PEP (RNA-binding KH domain-containing protein PEPPER), Arabidopsis thaliana [Q9SZH4]

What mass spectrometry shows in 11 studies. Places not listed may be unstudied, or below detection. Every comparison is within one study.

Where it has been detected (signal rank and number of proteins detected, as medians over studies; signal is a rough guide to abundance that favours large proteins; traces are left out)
* whole plant — no. 3500 of 10000 (1 study)
* seed — no. 3300 of 7800 (1 study)
* seedling — no. 3300 of 6300 (3 studies, 3100 to 4000)
* root — no. 4400 of 7800 (2 studies, 3800 to 5000)

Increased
* Cvi-0 vs Col-0, imbibed seeds, polysomal fraction — seeds of Arabidopsis thaliana accession Cvi-0 vs seeds of Arabidopsis thaliana accession Col-0 — 2.3× (n=3)

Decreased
* carbon starvation vs control with carbon — Arabidopsis thaliana Col-0 plants — 6.1× (n=4)
* carbon starvation vs control with carbon, in atg5 knockout — Arabidopsis thaliana plants — 6.5× (n=4)

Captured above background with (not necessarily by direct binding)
* AtGRP7 RNA-bait pull-down vs empty beads — pull-downs with beads from nucleoplasmic protein extract of Arabidopsis thaliana — 3.9× (n=4)
* AtGRP7 RNA bait pull-down vs empty beads — AtGRP7 RNA-bait pull-downs from nuclear protein extract of Arabidopsis thaliana seedlings vs empty-bead pull-downs from nuclear protein extract of Arabidopsis thaliana seedlings — quantified only in AtGRP7 RNA bait (n=4)
* pri-miR159a stem-loop RNA pull-down vs empty beads — streptavidin bead pull-downs of nucleoplasmic extracts from aerial parts of 14-day-old Arabidopsis thaliana Col-0 plants — quantified only in MIR159a stem-loop (n=4)